BUD13 homolog (BUD13), Sus scrofa

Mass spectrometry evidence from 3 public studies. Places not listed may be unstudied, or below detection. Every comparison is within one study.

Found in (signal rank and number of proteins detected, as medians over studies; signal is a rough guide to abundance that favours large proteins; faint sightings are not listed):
  granulosa cells; no. 2300 of 4300 (1 study)
  endometrium; no. 3300 of 5100 (1 study)
  pancreatic ductal organoids; no. 4700 of 8300 (1 study)